**SH3GL1 Endophilin-A2, Bos taurus**

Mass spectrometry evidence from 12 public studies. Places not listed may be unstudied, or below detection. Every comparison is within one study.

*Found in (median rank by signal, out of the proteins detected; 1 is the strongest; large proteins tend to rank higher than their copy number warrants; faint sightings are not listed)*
- testis; no. 640 of 4400 (1 study)
- myoblasts; no. 700 of 4800 (1 study)
- rumen wall; no. 340 of 560 (1 study)
- granulosa cells; no. 980 of 4100 (1 study)
- corpus luteum; no. 670 of 1700 (1 study)
- rumen epithelium; no. 980 of 3000 (1 study)
- MDBK cells; no. 1200 of 3100 (1 study)
- MDBK cells (Bos taurus with Caprine alphaherpesvirus 1); no. 1300 of 3100 (1 study)
- submandibular gland; no. 1400 of 3100 (1 study)
- arcuate nucleus; no. 1700 of 4300 (1 study)
- soft palate epithelial cells (Bos taurus with Foot-and-mouth disease virus); no. 1500 of 2400 (1 study)
- kidney; no. 2400 of 5200 (1 study)
- sperm; no. 1700 of 2500 (1 study)

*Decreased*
- estrous cycle day >18 vs day 13-17 (regression) [corpus luteum of German Fleckvieh dairy cows]: 1.8× (n=8)
- pregnancy month >7 vs month 1-2 [corpus luteum of German Fleckvieh dairy cows]: 1.7× (n=8)